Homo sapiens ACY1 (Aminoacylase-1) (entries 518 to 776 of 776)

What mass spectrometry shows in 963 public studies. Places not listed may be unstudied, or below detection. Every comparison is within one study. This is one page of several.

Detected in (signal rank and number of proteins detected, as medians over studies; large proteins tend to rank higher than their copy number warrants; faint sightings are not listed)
HCT-15 cells  no. 3400 of 5900 (2 studies, 3300 to 3500)
KG-1a cells  no. 3500 of 6000 (1 study)
CaOV3 cells  no. 3200 of 5000 (1 study)
MAST109 cells  no. 4300 of 8700 (1 study)
KG-1 cells  no. 3600 of 6000 (1 study)
peripheral blood leukemia cells  no. 3500 of 5600 (3 studies, 3300 to 3600)
HFFF-TERT fibroblasts (Homo sapiens with Human betaherpesvirus 5)  no. 3900 of 7000 (2 studies)
OE33 cells  no. 3400 of 5500 (1 study)
pancreatic islets  no. 3400 of 5200 (2 studies, 2300 to 4500)
H4 cells  no. 3400 of 5100 (1 study)
iPSC-derived midbrain dopaminergic neurons  no. 3900 of 6800 (2 studies, 3800 to 4000)
peripheral blood AML blasts  no. 3500 of 5500 (1 study)
skull  no. 3400 of 5100 (1 study)
IMR-90 cells  no. 4400 of 8500 (1 study)
THP-1 cells (Homo sapiens with Semliki Forest virus)  no. 3400 of 4900 (1 study)
iPSC-derived neuronal cells  no. 4200 of 7600 (1 study)
tonsil  no. 3400 of 5000 (1 study)
SD-1 cells  no. 3700 of 5700 (1 study)
JHOC-5 cells  no. 4000 of 6900 (2 studies, 3500 to 4500)
hepatic stellate cells  no. 3900 of 6400 (1 study)
pelvis  no. 3600 of 5400 (1 study)
iPSC-derived neurons  no. 4000 of 6800 (4 studies, 2000 to 5500)
Ramos cells  no. 4100 of 6800 (1 study)
Merkel cell carcinoma xenograft tumor (Homo sapiens with Mus musculus)  no. 5100 of 11000 (1 study)
T-REx-293 cells  no. 4700 of 8900 (1 study)
MDA-MB-231-LM2 cells  no. 3700 of 5600 (1 study)
TIG-3 cells  no. 4100 of 6700 (1 study)
BE(2)-C cells  no. 4400 of 7400 (1 study)
A549-ACE2 cells (Homo sapiens with Severe acute respiratory syndrome-related coronavirus)  no. 3800 of 5700 (1 study)
SU.86.86 cells  no. 4600 of 7900 (1 study)
iPSC-derived endothelial cells  no. 4300 of 6700 (1 study)
astrocytes (Homo sapiens with Severe acute respiratory syndrome coronavirus 2)  no. 3900 of 5600 (1 study)
HEK293 Flp-In cells  no. 4800 of 8400 (1 study)
D283 Med cells  no. 5100 of 9600 (1 study)
KYSE-270 cells  no. 4800 of 8300 (1 study)
HMC3 cells  no. 4900 of 8100 (2 studies, 4700 to 5000)
OECM-1 cells  no. 4400 of 6700 (1 study)
iPSC-derived dopaminergic neurons  no. 5300 of 8800 (1 study)
Flp-In 293 cells  no. 5000 of 7700 (1 study)
iPSC-derived neural cells  no. 5500 of 8300 (1 study)

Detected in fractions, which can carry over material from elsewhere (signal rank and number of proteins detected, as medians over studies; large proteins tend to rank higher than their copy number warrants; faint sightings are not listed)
kidney tubulointerstitium, extracellular matrix-enriched fraction  no. 65 of 1500 (1 study)
glomerulus, cellular fraction  no. 100 of 2300 (1 study)
HepaRG cells, culture medium  no. 66 of 640 (1 study)
liver, RIPA-soluble fraction  no. 120 of 2200 (1 study)
primary hepatocytes, culture medium  no. 95 of 870 (1 study)
DiFi cells, supermeres  no. 110 of 1100 (2 studies, 52 to 170)
liver, S9 fraction  no. 100 of 850 (1 study)
urine, extracellular vesicles  no. 150 of 1300 (10 studies, middle half 130 to 190)
blood plasma, depleted of abundant proteins  no. 240 of 2200 (3 studies, 140 to 880)
liver, low-speed pellet  no. 340 of 3600 (1 study)
Caco-2 cells, culture medium  no. 280 of 2100 (2 studies, 170 to 390)
blood, depleted of abundant proteins  no. 170 of 710 (1 study)
liver, RIPA-insoluble fraction  no. 260 of 1600 (1 study)
adipocytes, culture medium  no. 270 of 1600 (1 study)
BxPC-3 cells, culture medium  no. 340 of 2600 (1 study)
liver, microsomes  no. 430 of 3800 (1 study)
glioblastoma cells, culture medium  no. 400 of 2300 (1 study)
AsPC-1 cells, culture medium  no. 320 of 1300 (1 study)
HepG2 cells, culture medium  no. 320 of 1100 (1 study)
blood serum, depleted of abundant proteins  no. 340 of 1200 (1 study)
DiFi cells, extracellular nanoparticles  no. 350 of 1300 (1 study)
retina, lysis buffer extract  no. 680 of 4400 (1 study)
LoVo cells, culture medium  no. 470 of 2100 (1 study)
LNCaP cells, extracellular vesicles  no. 640 of 3800 (1 study)
seminal plasma, extracellular vesicles  no. 530 of 2200 (1 study)
amniotic fluid, extracellular vesicles  no. 720 of 4100 (2 studies, 370 to 1100)
MIA PaCa-2 cells, soluble fraction  no. 520 of 2000 (1 study)
pancreatic ductal adenocarcinoma cells, secretome  no. 660 of 3100 (1 study)
SW480 cells, culture medium  no. 720 of 3700 (2 studies, 670 to 770)
K562 cells, NP-40-soluble fraction  no. 910 of 5400 (1 study)
hippocampus, lysis buffer extract  no. 840 of 4300 (1 study)
retina, RIPA buffer extract  no. 880 of 4600 (1 study)
COLO 205 cells, culture medium  no. 650 of 2200 (1 study)
angular gyrus, sarkosyl-insoluble fraction  no. 880 of 4000 (1 study)
colorectal cancer cell lines, culture medium  no. 900 of 4100 (1 study)
fibroblasts, cytosol (Homo sapiens with Murine respirovirus)  no. 1100 of 5900 (1 study)
fibroblasts, cytosol  no. 1100 of 6100 (1 study)
MDA-MB-231 cells, culture medium  no. 800 of 3000 (1 study)
engineered vascular tissue, ECM-enriched extract (guanidine)  no. 1400 of 7800 (1 study)
pancreatic cancer cell lines, culture medium  no. 1100 of 4100 (1 study)
lung cancer cell lines, culture medium  no. 1100 of 4100 (1 study)
engineered vascular tissue, soluble extract  no. 1600 of 8100 (1 study)
cancer-associated fibroblasts, culture medium  no. 1200 of 4100 (1 study)
spinal cord, synaptoneurosomes  no. 1400 of 5500 (1 study)
HBEC34-KT cells, culture medium  no. 1400 of 5000 (1 study)

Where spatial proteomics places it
cytosol  U2OS cells, iPSC-CMs, A549 cells

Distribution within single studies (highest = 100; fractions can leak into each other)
large intestine cancer cell lines 100, stomach cancer cell lines 93, haematopoietic and lymphoid cancer cell lines 88, prostate cancer cell lines 87, down to bone cancer cell lines 15
SK-BR-3 cells 100, HCC1937 cells 66, LCC2 cells 60, HCC70 cells 60, down to BT-549 cells 28
HCC1419 cells 100, T47D cells 94, HCC38 cells 59, SUM149PT cells 47, down to CAL-51 cells 37
hepatocytes 100, Kupffer cells 1, hepatic stellate cells 1, liver sinusoidal endothelial cells 1
ACHN cells 100, Caki-2 cells 84, A-498 cells 37, Caki-1 cells 36, down to ECRF24 cells 21
OCI-AML3 cells 100, MM1 cells 100, SIG-M5 cells 86, Kasumi-1 cells 65, down to UT-7 cells 2
A375 cells 100, G-361 cells 61, SH-4 cells 43, SK-MEL-3 cells 37, down to SK-MEL-1 cells 14
TT cells 100, SU.86.86 cells 30, KYSE-270 cells 25, COR-L24 cells 10
SK-N-AS cells 100, Jurkat cells 30, CAL-33 cells 30, HEK293T cells 27
adipocytes 100, white adipose tissue 61, stromal vascular fraction 16
HepG2 cells 100, HuH-1 cells 69, Huh7 cells 38, HuH-6 cells 34, down to PH5CH hepatocytes 5
K562 cells 100, SK-MEL-2 cells 55, NCI-H2030 cells 31, SK-MEL-147 cells 29, down to LPS141 cells 13
HPAC cells 100, AsPC-1 cells 93, MIA PaCa-2 cells 43, SW1990 cells 39, down to PANC-1 cells 23
HepG2 cells 100, HuH-1 cells 69, Huh7 cells 38, Huh-6 cells 34, down to PH5CH-LTm cells 5
NCI-H1437 cells culture medium 100, NCI-H23 cells culture medium 56, NCI-H1975 cells culture medium 38
OVSAHO cells 100, IGROV1 cells 81, KURAMOCHI cells 74, NIH:OVCAR-3 cells 68, down to JHOC-5 cells 27
fractions of neural stem cells: cytosol 100, whole 76, nucleus 25
K562 cells 100, NOMO-1 cells 86, MOLM-16 cells 46
terminal ileum 100, proximal colon 9
fractions of HEK293T cells: SEC61b-positive ER membrane vesicles 100, whole 43, microsomes 42
fractions of MDA-MB-231 cells: large extracellular vesicles 100, blebbisomes 49, small extracellular vesicles 40, motile vesicles 37

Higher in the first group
6 Gy irradiation (48 h) vs untreated, in PBRM1 knockout cells, in human 1BR3-hTERT immortalized fibroblasts: 1.7× (n=2)
22Rv1 prostate cancer cells vs benign RWPE-1 cells, both in MEM, in human 22Rv1 prostate cancer cells vs human RWPE-1 benign prostate epithelial cells: 3.1× (n=3)
Entamoeba histolytica infection vs uninfected, in 3D intestinal tissue model of human colon: 2.5× (n=3)
MDM2 knockout vs non-targeting control, both infected with SARS-CoV-2, in human A549 lung adenocarcinoma cells expressing ACE2 and H2B-mRFP, infected with SARS-CoV-2: 2.2× (n=4)
bleomycin (60 ug/mL, 72 h) vs DMSO control, in human A549 lung adenocarcinoma cells: 2× (n=5)
EBV infection (7 days) vs uninfected, in primary B cells isolated from human peripheral blood and cultured: 1.3× (n=3)
EBV infection (14 days) vs uninfected, in primary B cells isolated from human peripheral blood and cultured: 1.3× (n=3)
SARS-CoV-2 infection (24 h) vs mock, in human Calu-3 cells: 2.3× (n=3)
Torin vs DMSO, in cultured human cells (FamC set): 1.8× (n=4)
Torin vs DMSO, in cultured human cells (FamB set): 1.6× (n=4)
cysteine vs untreated, in human cultured cells: 1.5× (n=3)
rosiglitazone vs solvent control, in adipocytes differentiated in culture from stromal vascular fraction cells of human subcutaneous adipose tissue: 12× (n=7)
Barrett's esophagus vs normal esophagus, in esophageal biopsies from humans: 5.1× (n=5)
gefitinib-resistant HCC827/GR vs parental HCC827, in human HCC827 lung adenocarcinoma cells: 3.2× (n=3)
COX6B1 knockout vs wild type, in human HEK293 cells: 1.6× (n=3)
ATP5F1B knockout vs wild type, in human HEK293 cells: 1.6× (n=3)
doxycycline-induced SPG7 E409Q vs uninduced (DMSO), in human HEK cells with inducible His-tagged SPG7: 1.6× (n=5)
NDUFAF1 knockout vs wild type, in human HEK293T cells: 1.7× (n=3)
NDUFAF4 knockout vs wild type, in human HEK293T cells: 1.8× (n=3)
NDUFB3 knockout vs wild type, in human HEK293T cells: 2.2× (n=3)
NDUFB10 knockout vs wild type, in human HEK293T cells: 2.4× (n=3); this study has 2 more such comparisons
day 12 of hepatogenic differentiation vs day 0 undifferentiated, in human induced pluripotent stem cells undergoing hepatogenic differentiation: 2.9× (n=4)
day 12 of HC3X differentiation vs day 0 undifferentiated, in human induced pluripotent stem cells undergoing hepatogenic differentiation: 6.5× (n=4)
day 20 of HC3X differentiation vs day 0 undifferentiated, in human induced pluripotent stem cells undergoing hepatogenic differentiation: 4.3× (n=4)
PHD2 and GSTP1 double knockout vs control, in human HT29 colorectal cancer cells: 2.7× (n=3)
ionizing radiation-induced senescence vs proliferating cells, in human hTERT RPE-1 retinal pigment epithelial cells: 1.8× (n=4)
day 7 vs day 0 of differentiation, in human imBMEP-A immortalized bone marrow erythroid progenitor cells: 2.1× (n=8)
induced hepatocytes vs iPSCs, both control, in induced hepatocytes differentiated from human iPSCs in culture vs human induced pluripotent stem cells: 2.5× (n=5)
day 4 vs day 0 of neuronal differentiation, in H9 human embryonic stem cells differentiating into induced neurons by NGN2 induction: 1.5× (n=2)
basal-out suspension culture vs Matrigel culture, both in differentiation medium for 6 days, in human jejunal enteroids derived from adult stem cells: 5.3× (n=4)
apical-out suspension culture vs Matrigel culture, both in differentiation medium for 6 days, in human jejunal enteroids derived from adult stem cells: 3.9× (n=4)
RNF19B activation vs non-targeting control, both after CTL019 CAR-T cells, in human JeKo-1 mantle cell lymphoma cells with CRISPR activation: 1.5× (n=3)
ATP6V1E1 knockdown vs non-targeting control, in lysosomes isolated by Lyso-IP from human K562 CRISPRi cells (total lysosomal extract): 2× (n=3)
differentiation day 4 (96 h) vs proliferating myoblasts (day -1), in immortalized human KM155C25 skeletal muscle satellite cells: 1.3× (n=3)
hepatocellular carcinoma vs intrahepatic cholangiocarcinoma on normal liver, in fresh-frozen tumour tissue from patients with liver or bile duct cancers: 6.8× (n=6)
LNCaP prostate cancer cells vs benign RWPE-1 cells, both in MEM, in human LNCaP prostate cancer cells vs human RWPE-1 benign prostate epithelial cells: 4.5× (n=3)
tamoxifen-resistant (TAMR) cells with 4-hydroxytamoxifen vs parental cells in normal medium, in human MCF7 breast cancer cells: 1.5× (n=3)
palbociclib (7 days) vs DMSO, in serum-containing medium, in human MDA-MB-231 breast cancer cells: 1.5× (n=2)
palbociclib (7 days) vs DMSO, serum-free medium for the last 24 h, in human MDA-MB-231 breast cancer cells: 1.6× (n=3)
palbociclib (7 days) vs DMSO, in serum-free culture medium of human MDA-MB-231 breast cancer cells: 1.4× (n=3)
CAF-induced MDSC vs immature dendritic cells, in monocyte-derived myeloid cells from healthy human blood donors: 2.4× (n=3)
EZH2 inhibitor vs DMSO, in human OCI-Ly18 diffuse large B cell lymphoma cells: 1.7× (n=4)
DOT1L inhibitor plus EZH2 inhibitor vs DMSO, in human OCI-Ly18 diffuse large B cell lymphoma cells: 2.2× (n=4)
EZH2 inhibitor vs DMSO, in human OCI-Ly8 diffuse large B cell lymphoma cells: 2.5× (n=4)
DOT1L inhibitor plus EZH2 inhibitor vs DMSO, in human OCI-Ly8 diffuse large B cell lymphoma cells: 2.5× (n=4)
acinar cell carcinoma vs normal, in formalin-fixed paraffin-embedded pancreas tissue from people: 9.2× (n=9)
pancreatoblastoma vs normal, in formalin-fixed paraffin-embedded pancreas tissue from people: 7.2× (n=9)
pancreatic ductal adenocarcinoma vs normal, in formalin-fixed paraffin-embedded pancreas tissue from people: 8× (n=9)
day 59 duct-like organoids vs day 13 pancreatic progenitors, in pancreatic cells differentiated in vitro from human embryonic stem cell line HUES8: 4.1× (n=3)
β-boswellic acid (50 µM, 48 h) vs untreated, in human PC-3 prostate cancer cells: 1.5× (n=3)
day 8 vs day 0 of neuronal induction, 2D culture, in human ReNcell neural stem cells differentiated into neurons: 1.4× (n=2)
day 18 vs day 0 of neuronal induction, 2D culture, in human ReNcell neural stem cells differentiated into neurons: 2× (n=2)
KSFM vs MEM culture medium in RWPE-1 cells, in human RWPE-1 benign prostate epithelial cells: 1.6× (n=3)
differentiation for 10 days vs undifferentiated, wild type, in human SH-SY5Y neuroblastoma cells: 1.7× (n=3)
EZH2 inhibitor vs DMSO, in human SU-DHL-6 diffuse large B cell lymphoma cells: 1.6× (n=4)
DOT1L inhibitor plus EZH2 inhibitor vs DMSO, in human SU-DHL-6 diffuse large B cell lymphoma cells: 1.7× (n=4)
SW620 vs SW480 cells, in human SW620 colorectal adenocarcinoma cells vs human SW480 colorectal adenocarcinoma cells: 1.4× (n=3)
PMA-differentiated M0 macrophages vs undifferentiated THP-1 monocytes, in PMA-differentiated human THP-1 macrophages vs human THP-1 cells: 1.6× (n=3)
etoposide-resistant WERI-ETOR vs parental WERI-RB1, in human WERI-RB1 retinoblastoma cells: 1.9× (n=5)
MS chronic inactive lesion vs control white matter, in laser-microdissected formalin-fixed post-mortem human brain tissue: 3× (n=3)

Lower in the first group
CR-1-31-B (10 nM, 36 h) vs DMSO, in human A375 melanoma cells: 2.1× (n=4)
about 26 weeks vs about 20 weeks of gestation, in albumin-depleted amniotic fluid from pregnant women: 2× (n=7)
term vs second trimester gestation, in extracellular vesicles isolated from human amniotic fluid: 6.9× (n=6)
osteogenic induction for 14 days vs growth medium (day 0), mock control cells, in human ASC/TERT1 adipose-derived mesenchymal stem cells carrying an empty vector: 1.8× (n=3)
osteogenic induction for 14 days vs growth medium (day 0), control shRNA cells, in human ASC/TERT1 adipose-derived mesenchymal stem cells carrying a control shRNA vector: 1.8× (n=3)
78 weeks of antiviral treatment vs baseline, in serum of patients with chronic hepatitis B: 2× (n=103)
BT-549 triple-negative breast cancer cells vs non-tumorigenic MCF-10A cells, in human BT-549 breast cancer cells vs human MCF-10A breast epithelial cells: 12× (n=9)
cortical organoids (IDMA medium) vs undifferentiated iPSCs, in 10-week cortical organoids differentiated from human induced pluripotent stem cells vs human induced pluripotent stem cells (UCLiOO017-A-1 line): quantified only in iPSC (n=3)
cortical organoids (BrainPhys medium) vs undifferentiated iPSCs, in 10-week cortical organoids differentiated from human induced pluripotent stem cells vs human induced pluripotent stem cells (UCLiOO017-A-1 line): 23× (n=3)
BRG1 knockout after 8 months vs early time point, in human HCT116 colorectal cancer cells: 1.7× (n=2)
chronic heat stress 39 °C for 1 day vs 37 °C, wild type, in human HEK293T cells: 1.8× (n=3)
chronic heat stress 39 °C for 4 days vs 37 °C, wild type, in human HEK293T cells: 2.5× (n=3)
chronic heat stress 39 °C for 4 days vs 37 °C, Hsp90α knockout, in human HEK293T cells: 2× (n=3)
chronic heat stress 39 °C for 4 days vs 37 °C, Hsp90β knockout, in human HEK293T cells: 1.5× (n=3)
MG132 vs DMSO in cysteine-free medium, in human HEK293T cells: 1.6× (n=4)
MLN4924 vs DMSO in cysteine-free medium, in human HEK293T cells: 2× (n=4)
HNF4A DNA-binding domain deletion vs wild type, at day 9, in hepatic progenitor cells (day 9 of differentiation) derived from human embryonic stem cells: 3.8× (n=4)
HNF4A DNA-binding domain deletion vs wild type, at day 16, in immature hepatocytes (day 16 of differentiation) derived from human embryonic stem cells: 2.8× (n=4)
simvastatin (25 µM, 48 h) vs vehicle control, in human HepG2 cells: 2.2× (n=3, technical repeats)
HCMV infection (72 h) vs mock, in wild-type cells, in human HFF-1 foreskin fibroblasts: 2.3× (n=4)
HCMV infection (72 h) vs mock, in ZAP knockout cells, in human HFF-1 foreskin fibroblasts: 1.9× (n=4)
Torin2 (24 h) vs DMSO, in human HMC3 microglial cells: 1.6× (n=3)
MERS-CoV infection (24 h) vs mock, in human Huh7 hepatoma cells: 1.5× (n=3)
Ngn2-induced neurons (18 days) vs hiPSCs, in human hiPSC-derived Ngn2-induced neurons vs human hiPSCs: 3.8× (n=2)
day 14 of neuronal induction vs undifferentiated iPSCs, in human iPSC-derived cells carrying doxycycline-inducible NGN2, cultured feeder-free: 2.6× (n=3)
passage 0 vs day 17 of differentiation, in human induced pluripotent stem cells differentiated into keratinocytes in culture: 1.5× (n=5)
day 4 of differentiation vs day 0 iPSCs, in human Ff-I01 iPSCs differentiated into hepatocyte-like cells in 2D culture: 2.3× (n=2)
day 7 of differentiation vs day 0 iPSCs, in human Ff-I01 iPSCs differentiated into hepatocyte-like cells in 2D culture: 5× (n=3)
day 9 of differentiation vs day 0 iPSCs, in human Ff-I01 iPSCs differentiated into hepatocyte-like cells in 2D culture: 3.4× (n=3)
day 11 of differentiation vs day 0 iPSCs, in human Ff-I01 iPSCs differentiated into hepatocyte-like cells in 2D culture: 2× (n=3)
chromophobe renal cell carcinoma tumour vs adjacent healthy kidney tissue, in adjacent non-tumour kidney tissue from patients with chromophobe renal cell carcinoma: 46× (n=10)
polyomavirus BK nephropathy vs stable graft function control, in formalin-fixed paraffin-embedded kidney transplant biopsies from patients: 3.2× (n=5, technical repeats)
diabetic kidney disease vs non-diseased kidney, in formalin-fixed paraffin-embedded kidney explant tissue from humans: 1.9× (n=5)
day 34 vs day 22 of differentiation, in kidney organoids differentiated from human induced pluripotent stem cells: 2.2× (n=3)
hepatocellular carcinoma tumor vs adjacent non-tumor tissue, in liver tissue from patients with hepatocellular carcinoma: 3.9× (n=124)
hepatocellular carcinoma tumor vs matched adjacent non-tumor tissue, in liver tissue of hepatocellular carcinoma patients: 2.8× (n=8)
lymphocyte-rich hepatocellular carcinoma vs adjacent normal tissue, in formalin-fixed paraffin-embedded liver tissue from patients with hepatocellular carcinoma: 2.9× (n=13)
hepatocellular carcinoma tumor vs adjacent non-tumorous liver, in immune cell-depleted cell pellets (tumor, hepatocyte and stromal cells) from liver tissue of patients with hepatocellular carcinoma: 3.1× (n=29)
severe alcohol-related hepatitis vs healthy liver, in RIPA-soluble protein fraction of human liver tissue: 2.1× (n=11)
alcohol-related cirrhosis vs healthy liver, in RIPA-soluble protein fraction of human liver tissue: 1.5× (n=11)
MDA-MB-231 triple-negative breast cancer cells vs non-tumorigenic MCF-10A cells, in human MDA-MB-231 breast cancer cells vs human MCF-10A breast epithelial cells: 2.5× (n=9)
day 21 neural stem cells vs day 0 iPSCs, in 3D neural stem cell spheroids derived from human SBAD2 iPSCs by neural induction vs human SBAD2 induced pluripotent stem cells: quantified only in hiPSC D0 (n=5)
JNJ-64619178 plus indisulam (96 h) vs DMSO, in human PSN1 pancreatic cancer cells: 1.5× (n=8)
48 h after enzymatic dissociation vs undissociated monolayer, in human induced pluripotent stem cell-derived retinal pigment epithelium monolayers: 1.5× (n=3)
palbociclib alone (enlarged) vs palbociclib plus Torin1 for 6 days, in human RPE1 cells arrested in G1 with palbociclib: 1.3× (n=3)
10 µM TBBPA vs DMSO (8 days), in in vitro differentiated human SGBS adipocytes: 1.5× (n=4)
differentiated vs undifferentiated, wild type, in human SH-SY5Y neuroblastoma cells: 3.1× (n=3)
retinoic acid in 10% FBS for 6 days vs undifferentiated, in human SH-SY5Y neuroblastoma cells: 1.5× (n=3)
retinoic acid in 3% FBS for 6 days vs undifferentiated, in human SH-SY5Y neuroblastoma cells: 1.5× (n=3)
MZ1-resistant vs parental, in human SUM159 breast cancer cells: 6.8× (n=4)
2% DMSO vs N2B27 medium without DMSO, in human naive pluripotent stem cells differentiated in 2D culture toward trophectoderm: 1.5×
10 µM ALGERNON (72 h) vs untreated, in human U251 glioblastoma cells: 2.1× (n=3)
TNF plus Smac mimetic plus IDN-6556 (7 h) vs untreated, in culture supernatant of human U937 cells: 5.3× (n=4)
IDN-6556 added to TNF plus Smac mimetic (7 h), in culture supernatant of human U937 cells: 4.8× (n=4)
CKD stage 5 vs healthy controls, in urine of adult people: 29× (n=6)
CKD stage 5 vs CKD stage 1, in urine of adult people: 36× (n=9)
severe obesity vs non-obese controls, in visceral abdominal adipose tissue of adults: 1.5× (n=16)

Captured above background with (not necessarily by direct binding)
nanoparticle set A enrichment vs no nanoparticles, in human cerebrospinal fluid peptides in the flow-through of mixed-mode anion exchange glycopeptide enrichment: quantified only in Nanoparticle A (n=2)
nanoparticle set B enrichment vs no nanoparticles, in human cerebrospinal fluid peptides in the flow-through of mixed-mode anion exchange glycopeptide enrichment: quantified only in Nanoparticle B (n=2)
StcE E447D pull-down vs unenriched lysate, in StcE E447D mucin pull-downs from human K562 leukemia cell lysate vs human K562 leukemia cell lysate: 16× (n=3)
StcE E447D pull-down vs unenriched lysate, in StcE E447D mucin pull-downs from human OVCAR-3 ovarian cancer cell lysate vs human OVCAR-3 ovarian cancer cell lysate: 16× (n=3)
StcE E447D pull-down vs unenriched lysate, in StcE E447D mucin pull-downs from human SK-BR-3 breast cancer cell lysate vs human SK-BR-3 breast cancer cell lysate: 95× (n=3)

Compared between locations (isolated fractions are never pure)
late vs early endosomes, infected without amphotericin B, in Homo sapiens A549 cells: 1.9× higher (n=3)
primary adipocytes vs stromal vascular fraction, in Homo sapiens: 6.4× higher (n=7)
density fraction 4 (endo-lysosomal-enriched EVs) vs fraction 1 (plasma membrane-enriched EVs), in extracellular vesicles isolated by density gradient from postmortem brain tissue of individuals with Alzheimer's disease: 2.1× lower (n=8)
nucleus vs cytosol, resting cells, in Homo sapiens CD4+ T cells: 4.1× lower (n=3)
membrane/organelle fraction vs cytosol, resting cells, in Homo sapiens CD4+ T cells: 3.2× lower (n=3)
supermeres vs extracellular vesicle pellet, 2D culture, in conditioned medium of human DiFi colorectal cancer cells: 2.2× higher (n=3)
supermeres vs extracellular vesicle pellet, 3D culture, in conditioned medium of human DiFi colorectal cancer cells: 2.3× higher (n=3)
FOXJ1-positive vs FOXJ1-negative epithelium, in laser-microdissected epithelial cells from human fallopian tube lesions and high-grade serous carcinoma: 2.4× lower (n=25)
foreskin fibroblasts vs HS980 embryonic stem cells, in Homo sapiens: 1.3× higher (n=3)
immortalized HCMEC/D3 cells vs primary HBMVEC, in Homo sapiens: 2.5× higher (n=3)
nuclear fraction vs cytoplasmic fraction, in Homo sapiens HEK293F cells: 3.7× lower (n=4)
hepatic stellate cells vs hepatocytes, in Homo sapiens: 110× lower (n=3)
HepG2 cells vs PH5CH hepatocytes, in Homo sapiens: 18× higher (n=3)
HLE cells vs PH5CH hepatocytes, in Homo sapiens: 2.4× higher (n=3)
Huh-7 Lunet hepatoma cells vs HEK293 cells, in Homo sapiens: quantified only in Huh-7 Lunet (n=4)
hiPS cells vs HEK293 cells, both carrying inducible KRAB-dCas9, in Homo sapiens: 3.8× higher (n=3)
KURAMOCHI vs CAOV3 cells, in Homo sapiens: 2.1× higher (n=6)
liver sinusoidal endothelial cells vs hepatocytes, in Homo sapiens: 420× lower (n=3)
nucleus vs whole cell input, in human neural stem cells: 3× lower (n=4)
nucleus vs cytosol, in human neural stem cells: 4× lower (n=4)
ductal organoids vs exocrine tissue, in Homo sapiens: 5.7× higher (n=2)
islets vs exocrine tissue, non-pregnant, in Homo sapiens: 1.5× lower (n=6)
PC3 vs 22RV1 cells, both vehicle controls in full medium, in Homo sapiens: 2.4× lower (n=2)
RKO cells vs iPSCs, in Homo sapiens: 1.4× lower (n=3)
large extracellular vesicles vs cell lysate, in human SW480 colorectal cancer cells: quantified only in SW480 lEV (n=3)
large extracellular vesicles vs cell lysate, in human SW620 colorectal cancer cells: quantified only in SW620 lEV (n=3)
small membrane-bound remnants vs cell lysate, in human SW620 colorectal cancer cells: quantified only in SW620 sMB-R (n=3)
fibroblast-like synoviocytes vs mesenchymal stromal cells, in Homo sapiens: 1.7× higher (n=5)
whole adipose tissue vs stromal vascular fraction, in Homo sapiens: 4.1× higher (n=7)

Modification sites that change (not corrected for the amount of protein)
S363 phosphorylation (Q03154): 10% serum (10 min) vs untreated, in human cardiac myocytes (HCM) in culture: 5.5× higher (n=4)